Title: Triticum aestivum ALDH7B1 (aldehyde dehydrogenase (NAD(+)))

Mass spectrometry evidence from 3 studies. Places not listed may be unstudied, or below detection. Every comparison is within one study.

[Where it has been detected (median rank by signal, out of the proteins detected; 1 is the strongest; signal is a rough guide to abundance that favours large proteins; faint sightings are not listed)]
- root  no. 330 of 6100 (1 study)
- sourdough bread (microbial community with Triticum aestivum)  no. 380 of 1800 (1 study)
- yeast bread (Triticum aestivum with Saccharomyces cerevisiae)  no. 390 of 1400 (1 study)
- leaf  no. 2000 of 4100 (1 study)